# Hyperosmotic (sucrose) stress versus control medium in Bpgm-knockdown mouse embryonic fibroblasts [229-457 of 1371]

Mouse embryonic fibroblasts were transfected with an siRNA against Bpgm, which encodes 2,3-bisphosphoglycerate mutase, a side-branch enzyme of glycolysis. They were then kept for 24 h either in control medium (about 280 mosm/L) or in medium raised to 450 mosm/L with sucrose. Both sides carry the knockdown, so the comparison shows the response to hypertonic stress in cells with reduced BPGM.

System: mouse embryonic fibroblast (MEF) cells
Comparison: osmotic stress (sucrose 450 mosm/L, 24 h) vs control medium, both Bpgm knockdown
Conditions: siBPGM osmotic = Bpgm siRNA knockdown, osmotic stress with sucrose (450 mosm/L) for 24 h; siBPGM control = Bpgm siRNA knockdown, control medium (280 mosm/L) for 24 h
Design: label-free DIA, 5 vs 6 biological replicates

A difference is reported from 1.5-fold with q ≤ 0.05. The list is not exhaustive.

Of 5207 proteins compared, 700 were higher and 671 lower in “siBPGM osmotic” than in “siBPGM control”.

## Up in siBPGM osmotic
Tmem176a, Transmembrane protein 176A [4×, 4/4 agree]
Rell1, RELT-like protein 1 [4×, 5/5 agree]
Cnnm4, Metal transporter CNNM4 [4×, 5/5 agree]
Zc3h11a, Zinc finger CCCH domain-containing protein 11A [4×, 5/5 agree]
Ly9, T-lymphocyte surface antigen Ly-9 [4×, 5/5 agree]
Slc4a2, Anion exchange protein 2 [4×, 5/5 agree]
Calcoco1, Calcium-binding and coiled-coil domain-containing protein 1 [3.9×, 5/5 agree]
Pros1, Vitamin K-dependent protein S [3.8×, 3/3 agree]
Iap, IgE-binding protein [3.8×, 5/5 agree]
Dnajb6, DnaJ homolog subfamily B member 6 [3.8×, 5/5 agree]
Tgfbr1, TGF-beta receptor type-1 [3.8×, 5/5 agree]
Mcam, Cell surface glycoprotein MUC18 [3.8×, 5/5 agree]
Cobll1, Cordon-bleu protein-like 1 [3.8×, 5/5 agree]
Abcc5, ATP-binding cassette sub-family C member 5 [3.7×, 5/5 agree]
Sema3c, Semaphorin-3C [3.7×, 5/5 agree]
Cbll1, E3 ubiquitin-protein ligase Hakai [3.7×, 5/5 agree]
Dpp7, Dipeptidyl peptidase 2 [3.6×, 5/5 agree]
Cystm1, Cysteine-rich and transmembrane domain-containing protein 1 [3.6×, 5/5 agree]
Fzd6, Frizzled-6 [3.6×, 5/5 agree]
Pnpla6, Patatin-like phospholipase domain-containing protein 6 [3.6×, 5/5 agree]
Atg101, Autophagy-related protein 101 [3.6×, 4/4 agree]
Spen, Msx2-interacting protein [3.6×, 5/5 agree]
Clstn1, Calsyntenin-1 [3.5×, 4/4 agree]
Aurka, Aurora kinase A [3.5×, 5/5 agree]
Rdh13, Retinol dehydrogenase 13 [3.5×, 5/5 agree]
Gtf2h2, General transcription factor IIH subunit 2 [3.5×, 5/5 agree]
Nrp1, Neuropilin-1 [3.5×, 5/5 agree]
Neu1, Sialidase-1 [3.5×, 5/5 agree]
Sema3e, Semaphorin-3E [3.4×, 5/5 agree]
Ptcd1, Pentatricopeptide repeat-containing protein 1, mitochondrial [3.4×, 5/5 agree]
Hmox1, Heme oxygenase 1 [3.4×, 5/5 agree]
Lipa, Lysosomal acid lipase/cholesteryl ester hydrolase [3.4×, 5/5 agree]
Spdl1, Protein Spindly [3.4×, 5/5 agree]
Atp1a1, Sodium/potassium-transporting ATPase subunit alpha-1 [3.3×, 5/5 agree]
Rhob, Rho-related GTP-binding protein RhoB [3.3×, 5/5 agree]
Vma12, Vacuolar ATPase assembly protein VMA12 [3.3×, 5/5 agree]
Thbs1, Thrombospondin-1 [3.3×, 5/5 agree]
Dsp, Desmoplakin [3.3×, 5/5 agree]
Hmgn2, Non-histone chromosomal protein HMG-17 [3.3×, 5/5 agree]
Igf2r, Cation-independent mannose-6-phosphate receptor [3.3×, 5/5 agree]
Znf48, Zinc finger protein 48 [3.3×, 3/3 agree]
Hspa4l, Heat shock 70 kDa protein 4L [3.2×, 5/5 agree]
Tinagl1, Tubulointerstitial nephritis antigen-like [3.2×, 5/5 agree]
Kdm3a, Lysine-specific demethylase 3A [3.2×, 5/5 agree]
Atp1a2/Atp1a1, Sodium/potassium-transporting ATPase subunit alpha-2 [3.2×, 5/5 agree]
Slc16a1, Monocarboxylate transporter 1 [3.2×, 5/5 agree]
Mfsd1, Lysosomal dipeptide transporter MFSD1 [3.2×, 5/5 agree]
Pc, Pyruvate carboxylase, mitochondrial [3.2×, 5/5 agree]
Lamp2, Lysosome-associated membrane glycoprotein 2 [3.2×, 5/5 agree]
Sqle, Squalene monooxygenase [3.2×, 5/5 agree]
Bmp1, Bone morphogenetic protein 1 [3.2×, 4/4 agree]
Flcn, Folliculin [3.2×, 5/5 agree]
Msmo1, Methylsterol monooxygenase 1 [3.2×, 5/5 agree]
Mfge8, Lactadherin [3.1×, 5/5 agree]
Atp1b3, Sodium/potassium-transporting ATPase subunit beta-3 [3.1×, 5/5 agree]
Znf622, Cytoplasmic 60S subunit biogenesis factor ZNF622 [3.1×, 5/5 agree]
Galnt7, N-acetylgalactosaminyltransferase 7 [3.1×, 5/5 agree]
Anln, Anillin [3.1×, 5/5 agree]
Kif22, Kinesin-like protein KIF22 [3.1×, 5/5 agree]
Dnajc16, DnaJ homolog subfamily C member 16 [3.1×, 5/5 agree]
Sco2, Protein SCO2 homolog, mitochondrial [3.1×, 5/5 agree]
Fgd3, FYVE, RhoGEF and PH domain-containing protein 3 [3.1×, 3/3 agree]
Ptp4a1, Protein tyrosine phosphatase type IVA 1 [3.1×, 5/5 agree]
Nedd4l, E3 ubiquitin-protein ligase NEDD4-like [3.1×, 5/5 agree]
Zdhhc20, Palmitoyltransferase ZDHHC20 [3.1×, 5/5 agree]
Rilpl2, RILP-like protein 2 [3.1×, 5/5 agree]
Mrps6, Small ribosomal subunit protein bS6m [3.1×, 5/5 agree]
Tmem131, Transmembrane protein 131 [3.1×, 5/5 agree]
Hspa13, Heat shock 70 kDa protein 13 [3×, 5/5 agree]
Nckap5l, Nck-associated protein 5-like [3×, 2/2 agree]
Plpp1, Phospholipid phosphatase 1 [3×, 4/4 agree]
Slc12a2, Solute carrier family 12 member 2 [3×, 5/5 agree]
Cd63, CD63 antigen [3×, 5/5 agree]
Prcp, Lysosomal Pro-X carboxypeptidase [3×, 2/2 agree]
Kpna2, Importin subunit alpha-1 [3×, 5/5 agree]
Clcn5, H(+)/Cl(-) exchange transporter 5 [3×, 5/5 agree]
Tpx2, Targeting protein for Xklp2 [3×, 5/5 agree]
Ptp4a2/Ptp4a1, Protein tyrosine phosphatase type IVA 2 [3×, 5/5 agree]
Cep43, Centrosomal protein 43 [3×, 5/5 agree]
Eps8, Epidermal growth factor receptor kinase substrate 8 [3×, 5/5 agree]
Kct2, Keratinocyte-associated transmembrane protein 2 [3×, 5/5 agree]
Plxnb2, Plexin-B2 [3×, 5/5 agree]
Ca5b, Carbonic anhydrase 5B, mitochondrial [3×, 5/5 agree]
Rbpj, Recombining binding protein suppressor of hairless [2.9×, 5/5 agree]
Tapbp, Tapasin [2.9×, 5/5 agree]
Slc35f6, Solute carrier family 35 member F6 [2.9×, 5/5 agree]
Fdft1, Squalene synthase [2.9×, 5/5 agree]
Fam241a, Uncharacterized protein FAM241A [2.9×, 5/5 agree]
Bnip3, BCL2/adenovirus E1B 19 kDa protein-interacting protein 3 [2.9×, 5/5 agree]
Cst3, Cystatin-C [2.9×, 5/5 agree]
Loxl4, Lysyl oxidase homolog 4 [2.8×, 5/5 agree]
Tasor, Protein TASOR [2.8×, 5/5 agree]
Gpr108, Protein GPR108 [2.8×, 4/5 agree]
Tor1aip2, Torsin-1A-interacting protein 2 [2.8×, 5/5 agree]
Ckap2, Cytoskeleton-associated protein 2 [2.8×, 5/5 agree]
Exog, Nuclease EXOG, mitochondrial [2.8×, 5/5 agree]
Scamp2, Secretory carrier-associated membrane protein 2 [2.8×, 5/5 agree]
Asah1, Acid ceramidase [2.8×, 5/5 agree]
Cep85, Centrosomal protein of 85 kDa [2.8×, 4/4 agree]
Grpel2, GrpE protein homolog 2, mitochondrial [2.8×, 5/5 agree]
Ptprj, Receptor-type tyrosine-protein phosphatase eta [2.7×, 5/5 agree]
Il6st, Interleukin-6 receptor subunit beta [2.7×, 5/5 agree]
Pip4k2c, Phosphatidylinositol 5-phosphate 4-kinase type-2 gamma [2.7×, 5/5 agree]
Tpp1, Tripeptidyl-peptidase 1 [2.7×, 5/5 agree]
Frmd6, FERM domain-containing protein 6 [2.7×, 3/3 agree]
Noa1, Nitric oxide-associated protein 1 [2.7×, 5/5 agree]
Slc7a1, High affinity cationic amino acid transporter 1 [2.7×, 5/5 agree]
Vangl1, Vang-like protein 1 [2.7×, 5/5 agree]
Ninj1, Ninjurin-1 [2.7×, 3/3 agree]
Ptgs1, Prostaglandin G/H synthase 1 [2.7×, 5/5 agree]
Trim26, Tripartite motif-containing protein 26 [2.7×, 2/2 agree]
Atp6v1d, V-type proton ATPase subunit D [2.6×, 5/5 agree]
Grb10, Growth factor receptor-bound protein 10 [2.6×, 5/5 agree]
Tpbg, Trophoblast glycoprotein [2.6×, 5/5 agree]

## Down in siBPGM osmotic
Sh3bgrl, Adapter Sh3bgrl [2.7×, 5/5 agree]
Tpm1, Tropomyosin alpha-1 chain [2.7×, 5/5 agree]
Stat5a/Stat5b, Signal transducer and activator of transcription 5A [2.7×, 5/5 agree]
Nxn, Nucleoredoxin [2.7×, 5/5 agree]
Ensa, Alpha-endosulfine [2.7×, 5/5 agree]
Tagln, Transgelin [2.7×, 5/5 agree]
Ccdc43, Coiled-coil domain-containing protein 43 [2.6×, 4/5 agree]
Gabpb2, GA-binding protein subunit beta-2 [2.6×, 2/2 agree]
Stat1, Signal transducer and activator of transcription 1 [2.6×, 5/5 agree]
Tpm2, Tropomyosin beta chain [2.6×, 5/5 agree]
Fn3krp, Ketosamine-3-kinase [2.6×, 2/2 agree]
Foxk2, Forkhead box protein K2 [2.6×, 3/3 agree]
Tagln2, Transgelin-2 [2.6×, 5/5 agree]
Rgs10, Regulator of G-protein signaling 10 [2.6×, 5/5 agree]
Fstl1, Follistatin-related protein 1 [2.6×, 5/5 agree]
Dis3l2, DIS3-like exonuclease 2 [2.6×, 4/4 agree]
Sri, Sorcin [2.6×, 5/5 agree]
Casp8, Caspase-8 [2.6×, 3/3 agree]
Papola, Poly(A) polymerase alpha [2.6×, 5/5 agree]
Tma7, Translation machinery-associated protein 7 [2.6×, 5/5 agree]
Txndc17, Thioredoxin domain-containing protein 17 [2.5×, 5/5 agree]
Cnot6l, CCR4-NOT transcription complex subunit 6-like [2.5×, 2/2 agree]
Mtss1, Protein MTSS 1 [2.5×, 5/5 agree]
Zcchc3, Zinc finger CCHC domain-containing protein 3 [2.5×, 4/4 agree]
Serpinb1a, Leukocyte elastase inhibitor A [2.5×, 4/4 agree]
Cdk5, Cyclin-dependent kinase 5 [2.5×, 5/5 agree]
Lztfl1, Leucine zipper transcription factor-like protein 1 [2.5×, 2/2 agree]
Cdh3, Cadherin-3 [2.5×, 5/5 agree]
Arhgef10, Rho guanine nucleotide exchange factor 10 [2.5×, 3/3 agree]
Jpt1, Jupiter microtubule associated homolog 1 [2.5×, 5/5 agree]
Recql, ATP-dependent DNA helicase Q1 [2.5×, 4/4 agree]
Aspscr1, Tether containing UBX domain for GLUT4 [2.5×, 5/5 agree]
Cep170b, Centrosomal protein of 170 kDa protein B [2.5×, 4/4 agree]
Ubn1, Ubinuclein-1 [2.5×, 3/3 agree]
Gdi1, Rab GDP dissociation inhibitor alpha [2.5×, 5/5 agree]
Nagk, N-acetyl-D-glucosamine kinase [2.5×, 3/3 agree]
Wnk1, Serine/threonine-protein kinase WNK1 [2.5×, 4/5 agree]
Hint1, Adenosine 5'-monophosphoramidase HINT1 [2.5×, 5/5 agree]
Cnn2, Calponin-2 [2.5×, 5/5 agree]
Gas1, Growth arrest-specific protein 1 [2.5×, 5/5 agree]
Mta1, Metastasis-associated protein MTA1 [2.5×, 5/5 agree]
Pea15, Astrocytic phosphoprotein PEA-15 [2.4×, 5/5 agree]
Nab2, NGFI-A-binding protein 2 [2.4×, 2/2 agree]
Ndrg3, Protein NDRG3 [2.4×, 5/5 agree]
Gmpr, GMP reductase 1 [2.4×, 5/5 agree]
Zfand6, AN1-type zinc finger protein 6 [2.4×, 5/5 agree]
Fhod1, FH1/FH2 domain-containing protein 1 [2.4×, 5/5 agree]
Adprh, ADP-ribosylhydrolase ARH1 [2.4×, 5/5 agree]
Ilkap, Integrin-linked kinase-associated serine/threonine phosphatase 2C [2.4×, 5/5 agree]
Ppp1r12b, Protein phosphatase 1 regulatory subunit 12B [2.4×, 5/5 agree]
Riok2, Serine/threonine-protein kinase RIO2 [2.4×, 5/5 agree]
Sh3glb1, Endophilin-B1 [2.4×, 5/5 agree]
Afap1, Actin filament-associated protein 1 [2.4×, 5/5 agree]
Arfgap2, ADP-ribosylation factor GTPase-activating protein 2 [2.4×, 5/5 agree]
Spc25, Kinetochore protein Spc25 [2.4×, 5/5 agree]
Bicd1, Protein bicaudal D homolog 1 [2.4×, 3/3 agree]
Cpped1, Serine/threonine-protein phosphatase CPPED1 [2.4×, 2/2 agree]
Lpp, Lipoma-preferred partner homolog [2.3×, 5/5 agree]
Dck, Deoxycytidine kinase [2.3×, 5/5 agree]
Cog6, Conserved oligomeric Golgi complex subunit 6 [2.3×, 3/3 agree]
Carm1, Histone-arginine methyltransferase CARM1 [2.3×, 4/4 agree]
Pycr3, Pyrroline-5-carboxylate reductase 3 [2.3×, 5/5 agree]
Mastl, Serine/threonine-protein kinase greatwall [2.3×, 4/4 agree]
Jpt2, Jupiter microtubule associated homolog 2 [2.3×, 5/5 agree]
Mapkapk2, MAP kinase-activated protein kinase 2 [2.3×, 4/4 agree]
Tle3, Transducin-like enhancer protein 3 [2.3×, 2/2 agree]
Pbk, Lymphokine-activated killer T-cell-originated protein kinase [2.3×, 4/4 agree]
Wdr59, GATOR2 complex protein WDR59 [2.3×, 3/3 agree]
Nutf2, Nuclear transport factor 2 [2.3×, 5/5 agree]
Cnbp, CCHC-type zinc finger nucleic acid binding protein [2.3×, 5/5 agree]
Ntan1, Protein N-terminal asparagine amidohydrolase [2.3×, 3/3 agree]
Mkrn2, E3 ubiquitin-protein ligase makorin-2 [2.3×, 5/5 agree]
Spats2, Spermatogenesis-associated serine-rich protein 2 [2.3×, 5/5 agree]
Kifc3, Kinesin-like protein KIFC3 [2.3×, 3/3 agree]
Csrp1, Cysteine and glycine-rich protein 1 [2.3×, 5/5 agree]
Sh3bp1, SH3 domain-binding protein 1 [2.3×, 5/5 agree]
Arpin, Arpin [2.3×, 5/5 agree]
P3h4, Endoplasmic reticulum protein SC65 [2.3×, 5/5 agree]
Pgls, 6-phosphogluconolactonase [2.3×, 4/4 agree]
Fhl2, Four and a half LIM domains protein 2 [2.3×, 5/5 agree]
Ppm1a, Protein phosphatase 1A [2.3×, 4/4 agree]
Mtpn, Myotrophin [2.2×, 2/2 agree]
Unc119, Protein unc-119 homolog A [2.2×, 5/5 agree]
Rnf213, E3 ubiquitin-protein ligase RNF213 [2.2×, 5/5 agree]
Afap1l2, Actin filament-associated protein 1-like 2 [2.2×, 5/5 agree]
Serpina3g, Serine protease inhibitor A3G [2.2×, 4/4 agree]
Gstp1, Glutathione S-transferase P 1 [2.2×, 5/5 agree]
Stk3, Serine/threonine-protein kinase 3 [2.2×, 5/5 agree]
Mycbp2, E3 ubiquitin-protein ligase MYCBP2 [2.2×, 4/4 agree]
Csnk1e, Casein kinase I isoform epsilon [2.2×, 5/5 agree]
Rbms2, RNA-binding motif, single-stranded-interacting protein 2 [2.2×, 5/5 agree]
Ubxn7, UBX domain-containing protein 7 [2.2×, 5/5 agree]
Kdm3b, Lysine-specific demethylase 3B [2.2×, 5/5 agree]
Pkn1, Serine/threonine-protein kinase N1 [2.2×, 5/5 agree]
Copz1, Coatomer subunit zeta-1 [2.2×, 5/5 agree]
Ndufb1, NADH dehydrogenase [ubiquinone] 1 beta subcomplex subunit 1 [2.2×, 5/5 agree]
Ppp1r13l, RelA-associated inhibitor [2.2×, 5/5 agree]
Pikfyve, 1-phosphatidylinositol 3-phosphate 5-kinase [2.2×, 4/5 agree]
Maged1, Melanoma-associated antigen D1 [2.2×, 5/5 agree]
Ptpn6, Tyrosine-protein phosphatase non-receptor type 6 [2.2×, 3/3 agree]
Csrp2, Cysteine and glycine-rich protein 2 [2.2×, 5/5 agree]
Exoc6, Exocyst complex component 6 [2.2×, 3/3 agree]
Eml4, Echinoderm microtubule-associated protein-like 4 [2.2×, 5/5 agree]
Gmppb, Mannose-1-phosphate guanylyltransferase catalytic subunit beta [2.2×, 5/5 agree]
Kcmf1, E3 ubiquitin-protein ligase KCMF1 [2.2×, 5/5 agree]
Cobl, Protein cordon-bleu [2.2×, 3/3 agree]
Nucks1, Nuclear ubiquitous casein and cyclin-dependent kinase substrate 1 [2.2×, 5/5 agree]
Apip, Methylthioribulose-1-phosphate dehydratase [2.2×, 5/5 agree]
Cdk6, Cyclin-dependent kinase 6 [2.2×, 5/5 agree]
Pawr, PRKC apoptosis WT1 regulator protein [2.2×, 5/5 agree]
Smg9, Nonsense-mediated mRNA decay factor SMG9 [2.2×, 5/5 agree]
Med18, Mediator of RNA polymerase II transcription subunit 18 [2.2×, 5/5 agree]
Rnaseh2a, Ribonuclease H2 subunit A [2.2×, 3/3 agree]
Wt1, Wilms tumor protein homolog [2.1×, 5/5 agree]
Ifi211/Ifi204, Interferon-activable protein 211 [2.1×, 5/5 agree]